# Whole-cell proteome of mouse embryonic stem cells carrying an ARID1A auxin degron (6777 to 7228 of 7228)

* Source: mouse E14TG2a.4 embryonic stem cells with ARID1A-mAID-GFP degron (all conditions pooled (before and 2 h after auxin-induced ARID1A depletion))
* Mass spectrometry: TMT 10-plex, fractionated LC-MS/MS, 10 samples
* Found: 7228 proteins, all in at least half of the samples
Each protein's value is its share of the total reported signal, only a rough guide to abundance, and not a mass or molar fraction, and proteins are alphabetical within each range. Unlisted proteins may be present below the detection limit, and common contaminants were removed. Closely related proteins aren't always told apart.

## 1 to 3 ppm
symbol	protein name
Acp2	Lysosomal acid phosphatase
Acp5	Tartrate-resistant acid phosphatase type 5
Acsl5	Long-chain-fatty-acid--CoA ligase 5
Acss3	Acyl-CoA synthetase short-chain family member 3, mitochondrial
Actn2	Alpha-actinin-2
Adam9	Disintegrin and metalloproteinase domain-containing protein 9
Adipor1	Adiponectin receptor protein 1
Adss1	Adenylosuccinate synthetase isozyme 1
Agpat3	1-acyl-sn-glycerol-3-phosphate acyltransferase gamma
Akap17b	A-kinase anchor protein 17B
Akt1s1	Proline-rich AKT1 substrate 1
Aldh1l1	Cytosolic 10-formyltetrahydrofolate dehydrogenase
Als2cl	ALS2 C-terminal-like protein
Ammecr1	Nuclear protein AMMECR1
Ankrd40	Ankyrin repeat domain-containing protein 40
Ano10	Anoctamin-10
Anxa13	Annexin A13
Ap1g2	AP-1 complex subunit gamma-like 2
Apba3	Amyloid-beta A4 precursor protein-binding family A member 3
Apex2	DNA-(apurinic or apyrimidinic site) endonuclease 2
Aplf	Aprataxin and PNK-like factor
Apobec2	C->U-editing enzyme APOBEC-2
Arhgap22	Rho GTPase-activating protein 22
Arl10	ADP-ribosylation factor-like protein 10
Arl13b	ADP-ribosylation factor-like protein 13B
Armcx1	Armadillo repeat-containing X-linked protein 1
Armcx3	Armadillo repeat-containing X-linked protein 3
Arpin	Arpin
Aspa	Aspartoacylase
Atat1	Alpha-tubulin N-acetyltransferase 1
Atp11a	Phospholipid-transporting ATPase IH
Axin1	Axin-1
Bag2	BAG family molecular chaperone regulator 2
Bche	Cholinesterase
Bcl2l11	Bcl-2-like protein 11
Bex4	Protein BEX4
Bin3	Bridging integrator 3
Bloc1s6	Biogenesis of lysosome-related organelles complex 1 subunit 6
Cblb	E3 ubiquitin-protein ligase CBL-B
Ccdc174	Coiled-coil domain-containing protein 174
Ccdc92	Coiled-coil domain-containing protein 92
Ccn2	CCN family member 2
Ccnc	Cyclin-C
Cdc25c	M-phase inducer phosphatase 3
Cdkn3	Cyclin-dependent kinase inhibitor 3
Cep162	Centrosomal protein of 162 kDa
Cfap410	Cilia- and flagella-associated protein 410
Chic2	Cysteine-rich hydrophobic domain-containing protein 2
Chkb	Choline/ethanolamine kinase
Clcn2	Chloride channel protein 2
Cnksr3/Cnksr2	Connector enhancer of kinase suppressor of ras 3
Coa8	Cytochrome c oxidase assembly factor 8
Coro1a	Coronin-1A
Cpeb1	Cytoplasmic polyadenylation element-binding protein 1
Cry2	Cryptochrome-2
Cspp1	Centrosome and spindle pole associated protein 1
Ctdnep1	CTD nuclear envelope phosphatase 1
Ctdsp1/Ctdspl	Carboxy-terminal domain RNA polymerase II polypeptide A small phosphatase 1
Cyld	Ubiquitin carboxyl-terminal hydrolase CYLD
Dab1	Disabled homolog 1
Dcaf6	DDB1- and CUL4-associated factor 6
Dennd11	DENN domain-containing protein 11
Dennd3	DENN domain-containing protein 3
Dgka	Diacylglycerol kinase alpha
Dnal4	Dynein axonemal light chain 4
Dolpp1	Dolichyldiphosphatase 1
Dpep3	Dipeptidase 3
Dstyk	Dual serine/threonine and tyrosine protein kinase
Dtwd2	tRNA-uridine aminocarboxypropyltransferase 2
Dus4l	tRNA-dihydrouridine(20a/20b) synthase [NAD(P)+]-like
Dync2h1	Cytoplasmic dynein 2 heavy chain 1
Efcab2	Dynein regulatory complex protein 8
Eid2	EP300-interacting inhibitor of differentiation 2
Ell2	RNA polymerase II elongation factor ELL2
Enkd1	Enkurin domain-containing protein 1
Epg5	Ectopic P granules protein 5 homolog
Esrp2	Epithelial splicing regulatory protein 2
Evl	Ena/VASP-like protein
F8a1	40-kDa huntingtin-associated protein
Faap100	Fanconi anemia core complex-associated protein 100
Fam204a	Protein FAM204A
Fam241a	Uncharacterized protein FAM241A
Fam241b	Protein FAM241B
Fbrs	Probable fibrosin-1
Fbxl6	F-box/LRR-repeat protein 6
Fbxo10	F-box only protein 10
Fchsd1	F-BAR and double SH3 domains protein 1
Fem1aa/Fem1al	Protein fem-1 homolog A-A
Foxo1	Forkhead box protein O1
Foxp1	Forkhead box protein P1
Fut11	GDP-fucose protein O-fucosyltransferase 4
Garnl3	GTPase-activating Rap/Ran-GAP domain-like protein 3
Gatc	Glutamyl-tRNA(Gln) amidotransferase subunit C, mitochondrial
Gdpd1	Lysophospholipase D GDPD1
Ggta1	N-acetyllactosaminide alpha-1,3-galactosyltransferase
Glt1d1	Glycosyltransferase 1 domain-containing protein 1
Gmfg	Glia maturation factor gamma
Gpr180	Integral membrane protein GPR180
Gramd1b	Protein Aster-B
Hdhd3	Haloacid dehalogenase-like hydrolase domain-containing protein 3
Ift70a1/Ift70b/Ift70a2	Intraflagellar transport protein 70A1
Igf1r	Insulin-like growth factor 1 receptor
Immp2l	Mitochondrial inner membrane protease subunit 2
Intu	Protein inturned
Irgq	Immunity-related GTPase family Q protein
Kazn	Kazrin
Kifc3	Kinesin-like protein KIFC3
Klf8	Krueppel-like factor 8
Klhl13	Kelch-like protein 13
Klhl42	Kelch-like protein 42
Krt19/Krt17	Keratin, type I cytoskeletal 19
Lamc2	Laminin subunit gamma-2
Lhpp	Phospholysine phosphohistidine inorganic pyrophosphate phosphatase
Lig4	DNA ligase 4
Limd1	LIM domain-containing protein 1
Lmf1	Lipase maturation factor 1
Lpcat4	Lysophospholipid acyltransferase LPCAT4
Lrrc1	Leucine-rich repeat-containing protein 1
Lrrc41	Leucine-rich repeat-containing protein 41
Lrrc8a	Volume-regulated anion channel subunit LRRC8A
Man1a2	Mannosyl-oligosaccharide 1,2-alpha-mannosidase IB
Mcrip2	MAPK regulated corepressor interacting protein 2
Mdm2	E3 ubiquitin-protein ligase Mdm2
Mdm4	Protein Mdm4
Med13	Mediator of RNA polymerase II transcription subunit 13
Mettl17	Ribosome assembly protein METTL17, mitochondrial
Mettl21A	Protein N-lysine methyltransferase METTL21A
Mettl8	tRNA N(3)-cytidine methyltransferase METTL8, mitochondrial
Mfsd14a	Hippocampus abundant transcript 1 protein
Midn	Midnolin
Mier2	Mesoderm induction early response protein 2
Miga2	Mitoguardin 2
Mlycd	Malonyl-CoA decarboxylase, mitochondrial
Mpzl2	Myelin protein zero-like protein 2
Mrtfa	Myocardin-related transcription factor A
Mterf1a/Mterf1b	Transcription termination factor 1a, mitochondrial
Napsa	Napsin-A
Nat9	Alpha/beta-tubulin-N-acetyltransferase 9
Nbeal2	Neurobeachin-like protein 2
Nckap5l	Nck-associated protein 5-like
Ndufa4l2	NADH dehydrogenase [ubiquinone] 1 alpha subcomplex subunit 4-like 2
Nefm	Neurofilament medium polypeptide
Neu1	Sialidase-1
Nfat5	Nuclear factor of activated T-cells 5
Nfe2l1	Endoplasmic reticulum membrane sensor NFE2L1
Nfkbib	NF-kappa-B inhibitor beta
Nol4l	Nucleolar protein 4-like
Notum	Palmitoleoyl-protein carboxylesterase NOTUM
Nphp3	Nephrocystin-3
Ocln	Occludin
Pacrgl	PACRG-like protein
Panx1	Pannexin-1
Parva	Alpha-parvin
Pcmtd2	Protein-L-isoaspartate O-methyltransferase domain-containing protein 2
Pick1	PRKCA-binding protein
Pik3r1	Phosphatidylinositol 3-kinase regulatory subunit alpha
Pip4p2	Type 2 phosphatidylinositol 4,5-bisphosphate 4-phosphatase
Pja1	E3 ubiquitin-protein ligase Praja-1
Pla2g10	Group 10 secretory phospholipase A2
Plekha8	Pleckstrin homology domain-containing family A member 8
Pon3	Serum paraoxonase/lactonase 3
Ppm1d	Protein phosphatase 1D
Ppp1r37	Protein phosphatase 1 regulatory subunit 37
Prdm1	PR domain zinc finger protein 1
Prdm14	PR domain zinc finger protein 14
Prdm5	PR domain zinc finger protein 5
Prelid1	PRELI domain-containing protein 1, mitochondrial
Prkd3	Serine/threonine-protein kinase D3
Ptpra	Receptor-type tyrosine-protein phosphatase alpha
Ptrh1	Probable peptidyl-tRNA hydrolase
Q3TEI4	Uncharacterized protein C15orf39 homolog
Q8R092	Protein C1orf43 homolog
Qpctl	Glutaminyl-peptide cyclotransferase-like protein
Rab11fip5	Rab11 family-interacting protein 5
Rab22a	Ras-related protein Rab-22A
Rab3il1	Guanine nucleotide exchange factor for Rab-3A
Rasa3	Ras GTPase-activating protein 3
Rbbp8	DNA endonuclease RBBP8
Rbm18	Probable RNA-binding protein 18
Retreg2	Reticulophagy regulator 2
Rffl	E3 ubiquitin-protein ligase rififylin
Rfx5	DNA-binding protein Rfx5
Rfxap	Regulatory factor X-associated protein
Rgl2	Ral guanine nucleotide dissociation stimulator-like 2
Rhoc	Rho-related GTP-binding protein RhoC
Rlbp1	Retinaldehyde-binding protein 1
Rmdn1	Regulator of microtubule dynamics protein 1
Rmi2	RecQ-mediated genome instability protein 2
Rnd3	Rho-related GTP-binding protein RhoE
Rnf146	E3 ubiquitin-protein ligase RNF146
Rps6kc1	Ribosomal protein S6 kinase delta-1
Rsph1	Radial spoke head 1 homolog
S1pr2	Sphingosine 1-phosphate receptor 2
Samtor	S-adenosylmethionine sensor upstream of mTORC1
Sash1	SAM and SH3 domain-containing protein 1
Secisbp2l	Selenocysteine insertion sequence-binding protein 2-like
Selenoi	Ethanolaminephosphotransferase 1
Serac1	Protein SERAC1
Sgk3	Serine/threonine-protein kinase Sgk3
Shroom4	Protein Shroom4
Sigirr	Single Ig IL-1-related receptor
Sipa1	Signal-induced proliferation-associated protein 1
Slbp	Histone RNA hairpin-binding protein
Slc1a3	Excitatory amino acid transporter 1
Slc25a25	Mitochondrial adenyl nucleotide antiporter SLC25A25
Slc25a28	Mitoferrin-2
Slc25a30	Kidney mitochondrial carrier protein 1
Slc25a51	Mitochondrial nicotinamide adenine dinucleotide transporter SLC25A51
Slc5a6	Sodium-dependent multivitamin transporter
Slc66a3	Solute carrier family 66 member 3
Slf1	SMC5-SMC6 complex localization factor protein 1
Slx4	Structure-specific endonuclease subunit SLX4
Snx11	Sorting nexin-11
Sox15	Transcription factor SOX-15
Spint2	Kunitz-type protease inhibitor 2
Ssh1	Protein phosphatase Slingshot homolog 1
Stard10	START domain-containing protein 10
Stard3	StAR-related lipid transfer protein 3
Stard4	StAR-related lipid transfer protein 4
Stat6	Signal transducer and transcription activator 6
Stk3	Serine/threonine-protein kinase 3
Ston1	Stonin-1
Syn1	Synapsin-1
Tasp1	Threonine aspartase 1
Tbc1d24	TBC1 domain family member 24
Tctn3	Tectonic-3
Tecpr1	Tectonin beta-propeller repeat-containing protein 1
Tgfbrap1	Transforming growth factor-beta receptor-associated protein 1
Tm2d2	TM2 domain-containing protein 2
Tm7sf2	Delta(14)-sterol reductase TM7SF2
Tmed8	Protein TMED8
Tmem168	Transmembrane protein 168
Tmem222	Transmembrane protein 222
Tmem39b	Transmembrane protein 39B
Tmem59	Transmembrane protein 59
Tnks2	Poly [ADP-ribose] polymerase tankyrase-2
Tpcn1	Two pore calcium channel protein 1
Trim56	E3 ubiquitin-protein ligase TRIM56
Trps1	Zinc finger transcription factor Trps1
Tspan31	Tetraspanin-31
Tspan6	Tetraspanin-6
Tstd3	Thiosulfate sulfurtransferase/rhodanese-like domain-containing protein 3
Ttc38	Tetratricopeptide repeat protein 38
Txnl4b	Thioredoxin-like protein 4B
Tyro3	Tyrosine-protein kinase receptor TYRO3
Ubn1	Ubinuclein-1
Unc13b	Protein unc-13 homolog B
Uqcc5	Ubiquinol-cytochrome c reductase complex assembly factor 5
Usp17lc	Ubiquitin carboxyl-terminal hydrolase 17-like protein C
Uty	Histone demethylase UTY
Vangl2	Vang-like protein 2
Wdr24	GATOR2 complex protein WDR24
Whr1	Winged helix repair factor 1
Wrap73	WD repeat-containing protein WRAP73
Wtip	Wilms tumor protein 1-interacting protein
Wwox	WW domain-containing oxidoreductase
Wwtr1	WW domain-containing transcription regulator protein 1
Xrcc2	DNA repair protein XRCC2
Yaf2	YY1-associated factor 2
Zbtb22	Zinc finger and BTB domain-containing protein 22
Zbtb43	Zinc finger and BTB domain-containing protein 43
Zbtb9	Zinc finger and BTB domain-containing protein 9
Zc3h10	Zinc finger CCCH domain-containing protein 10
Zfp60	Zinc finger protein 60
Zmynd19	Zinc finger MYND domain-containing protein 19
Znf335	Zinc finger protein 335
Znf410	Zinc finger protein 410
Znf496	Zinc finger protein 496
Znf569	Zinc finger protein 569
Zp3	Zona pellucida sperm-binding protein 3
Zranb1	Ubiquitin thioesterase Zranb1

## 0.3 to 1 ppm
gene name	name
Abcc10	ATP-binding cassette sub-family C member 10
Abcd4	Lysosomal cobalamin transporter ABCD4
Adam15	Disintegrin and metalloproteinase domain-containing protein 15
Adam19	Disintegrin and metalloproteinase domain-containing protein 19
Adrb3	Beta-3 adrenergic receptor
Ahi1	Jouberin
Amd1/Amd2	S-adenosylmethionine decarboxylase proenzyme 1
Amer1	APC membrane recruitment protein 1
Angel1	Protein angel homolog 1
Ankrd6	Ankyrin repeat domain-containing protein 6
Armc5	Armadillo repeat-containing protein 5
Armc7	Armadillo repeat-containing protein 7
Atf6	Cyclic AMP-dependent transcription factor ATF-6 alpha
Atf6b	Cyclic AMP-dependent transcription factor ATF-6 beta
Atp9a	Probable phospholipid-transporting ATPase IIA
Azi2	5-azacytidine-induced protein 2
B3galt6	Beta-1,3-galactosyltransferase 6
Bad	Bcl2-associated agonist of cell death
Bet1l	BET1-like protein
Bex2/Bex1	Protein BEX2
Bfar	Bifunctional apoptosis regulator
Blzf1	Golgin-45
Bmf	Bcl-2-modifying factor
Bnip2/Atcay	BCL2/adenovirus E1B 19 kDa protein-interacting protein 2
Brsk1	Serine/threonine-protein kinase BRSK1
C2cd2	C2 domain-containing protein 2
Ccdc28b	Coiled-coil domain-containing protein 28B
Cchcr1	Coiled-coil alpha-helical rod protein 1
Ccndbp1	Cyclin-D1-binding protein 1
Ccny	Cyclin-Y
Cdc42bpa	Serine/threonine-protein kinase MRCK alpha
Cdin1	CDAN1-interacting nuclease 1
Cdkn1b	Cyclin-dependent kinase inhibitor 1B
Cdpf1	Cysteine-rich DPF motif domain-containing protein 1
Cep20	Centrosomal protein 20
Cep44	Centrosomal protein of 44 kDa
Chchd7	Coiled-coil-helix-coiled-coil-helix domain-containing protein 7
Ciao2a	Cytosolic iron-sulfur assembly component 2A
Cldn3	Claudin-3
Clip2	CAP-Gly domain-containing linker protein 2
Cmtm4	CKLF-like MARVEL transmembrane domain-containing protein 4
Cnep1r1	Nuclear envelope phosphatase-regulatory subunit 1
Cnot6l	CCR4-NOT transcription complex subunit 6-like
Csnk1g2	Casein kinase I isoform gamma-2
Cyhr1	Cysteine and histidine-rich protein 1
Dcaf10	DDB1- and CUL4-associated factor 10
Ddr2	Discoidin domain-containing receptor 2
Dhdds	Dehydrodolichyl diphosphate synthase complex subunit Dhdds
Edem2	ER degradation-enhancing alpha-mannosidase-like protein 2
Efcab7	EF-hand calcium-binding domain-containing protein 7
Egfl7	Epidermal growth factor-like protein 7
Ehd3	EH domain-containing protein 3
Eif2ak1	Eukaryotic translation initiation factor 2-alpha kinase 1
Erbin	Erbin
Fahd2a	Oxaloacetate tautomerase Fahd2a, mitochondrial
Fam169b	Protein FAM169B
Fancc	Fanconi anemia group C protein homolog
Fcgrt	IgG receptor FcRn large subunit p51
Fsd1l	FSD1-like protein
G6pc3	Glucose-6-phosphatase 3
Gata4	Transcription factor GATA-4
Gfod1	Glucose-fructose oxidoreductase domain-containing protein 1
Gnptg	N-acetylglucosamine-1-phosphotransferase subunit gamma
Gpat3	Glycerol-3-phosphate acyltransferase 3
Gpr89	Golgi pH regulator
Hkdc1	Hexokinase HKDC1
Hmgcr	3-hydroxy-3-methylglutaryl-coenzyme A reductase
Inpp4a	Inositol polyphosphate-4-phosphatase type I A
Itgb1bp1	Integrin beta-1-binding protein 1
Kctd9	BTB/POZ domain-containing protein KCTD9
Kiaa1671	Uncharacterized protein KIAA1671
Kif21a	Kinesin-like protein KIF21A
Klhl26	Kelch-like protein 26
Kmt5a	N-lysine methyltransferase KMT5A
Lats1	Serine/threonine-protein kinase LATS1
Lcp1	Plastin-2
Lmbrd2	G-protein coupled receptor-associated protein LMBRD2
Lrrcc1	Leucine-rich repeat and coiled-coil domain-containing protein 1
M1ap	Meiosis 1 arrest protein
Macrod1	ADP-ribose glycohydrolase MACROD1
Madd	MAP kinase-activating death domain protein
Man2a1	Alpha-mannosidase 2
Mapk6	Mitogen-activated protein kinase 6
Marchf7	E3 ubiquitin-protein ligase MARCHF7
Mid1	E3 ubiquitin-protein ligase Midline-1
Msl2	E3 ubiquitin-protein ligase MSL2
Mt3	Metallothionein-3
Mtcl3	Microtubule cross-linking factor 3
Mterf2	Transcription termination factor 2, mitochondrial
Nfatc2	Nuclear factor of activated T-cells, cytoplasmic 2
Nol3	Nucleolar protein 3
Nphp4	Nephrocystin-4
Nr2f6	Nuclear receptor subfamily 2 group F member 6
Nudt22	Uridine diphosphate glucose pyrophosphatase NUDT22
Oas1a	2'-5'-oligoadenylate synthase 1A
Pabir1	P2R1A-PPP2R2A-interacting phosphatase regulator 1
Parp9	Protein mono-ADP-ribosyltransferase PARP9
PcgF3	Polycomb group RING finger protein 3
Pgap6	Post-GPI attachment to proteins factor 6
Phkg2	Phosphorylase b kinase gamma catalytic chain, liver/testis isoform
Phlpp2	PH domain leucine-rich repeat-containing protein phosphatase 2
Pkn3	Serine/threonine-protein kinase N3
Plb1	Phospholipase B1, membrane-associated
Pld6	Mitochondrial cardiolipin hydrolase
Polg2	DNA polymerase subunit gamma-2
Pprc1	Peroxisome proliferator-activated receptor gamma coactivator-related protein 1
Pptc7	Protein phosphatase PTC7 homolog
Ptov1	Prostate tumor-overexpressed gene 1 protein homolog
Ptpn13	Tyrosine-protein phosphatase non-receptor type 13
Rabgap1l	Rab GTPase-activating protein 1-like
Rad52	DNA repair protein RAD52 homolog
Rai1	Retinoic acid-induced protein 1
Rbmyf9/Rbmy	RNA-binding motif protein, Y chromosome, family 9
Reep2	Receptor expression-enhancing protein 2
Rgp1	RAB6A-GEF complex partner protein 2
Rims3	Regulating synaptic membrane exocytosis protein 3
Rnft1	E3 ubiquitin-protein ligase RNFT1
Rwdd2a	RWD domain-containing protein 2A
Rwdd3	RWD domain-containing protein 3
Schip1/Iqcj-Schip1	Schwannomin-interacting protein 1
Sgtb	Small glutamine-rich tetratricopeptide repeat-containing protein beta
Sh3kbp1	SH3 domain-containing kinase-binding protein 1
Sidt2	SID1 transmembrane family member 2
Six1/Six2	Homeobox protein SIX1
Slc12a6	Solute carrier family 12 member 6
Slc25a26	Mitochondrial S-adenosylmethionine carrier protein
Slc25a42	Mitochondrial coenzyme A transporter SLC25A42
Slc8a2	Sodium/calcium exchanger 2
Slco4a1	Solute carrier organic anion transporter family member 4A1
Slx4ip	Protein SLX4IP
Snx7	Sorting nexin-7
Sowahc	Ankyrin repeat domain-containing protein SOWAHC
Sppl3	Signal peptide peptidase-like 3
Spred2	Sprouty-related, EVH1 domain-containing protein 2
Stxbp4	Syntaxin-binding protein 4
Sugp2	SURP and G-patch domain-containing protein 2
Tceal5	Transcription elongation factor A protein-like 5
Tesk2	Dual specificity testis-specific protein kinase 2
Tgfbr1	TGF-beta receptor type-1
Themis2	Protein THEMIS2
Tjp3	Tight junction protein ZO-3
Tmed3	Transmembrane emp24 domain-containing protein 3
Tmem192	Transmembrane protein 192
Trappc10	Trafficking protein particle complex subunit 10
Trim21	E3 ubiquitin-protein ligase TRIM21
Trim68	E3 ubiquitin-protein ligase TRIM68
Troap	Tastin
Trpm4	Transient receptor potential cation channel subfamily M member 4
Tulp1/Tub	Tubby-related protein 1
Ulk3	Serine/threonine-protein kinase ULK3
Usp17ld	Ubiquitin carboxyl-terminal hydrolase 17-like protein D
Uspl1	SUMO-specific isopeptidase USPL1
Wdcp	WD repeat and coiled-coil-containing protein
Xpnpep2	Xaa-Pro aminopeptidase 2
Zbed3	Zinc finger BED domain-containing protein 3
Zbtb1	Zinc finger and BTB domain-containing protein 1
Zbtb8a	Zinc finger and BTB domain-containing protein 8A
Zdhhc18	Palmitoyltransferase ZDHHC18
Zfhx2	Zinc finger homeobox protein 2
Zfp26	Zinc finger protein 26
Zfy1/Zfy2	Zinc finger Y-chromosomal protein 1
Zglp1	GATA-type zinc finger protein 1
Znf271	Zinc finger protein 271
Znf691	Zinc finger protein 691
Znf704	Zinc finger protein 704
Zswim7	Zinc finger SWIM domain-containing protein 7

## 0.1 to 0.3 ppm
gene name	protein name
Aldh1l2	Mitochondrial 10-formyltetrahydrofolate dehydrogenase
Bcdin3d	RNA 5'-monophosphate methyltransferase
Cbx8	Chromobox protein homolog 8
Clcn7	H(+)/Cl(-) exchange transporter 7
Dennd4b	DENN domain-containing protein 4B
Eif2ak3	Eukaryotic translation initiation factor 2-alpha kinase 3
Etaa1	Ewing's tumor-associated antigen 1 homolog
Gas2l3	GAS2-like protein 3
Gramd1a	Protein Aster-A
Lacc1	Purine nucleoside phosphorylase LACC1
Lrig3	Leucine-rich repeats and immunoglobulin-like domains protein 3
Mfn2	Mitofusin-2
Sox3	Transcription factor SOX-3
Tctn1	Tectonic-1
Wasf3	Actin-binding protein WASF3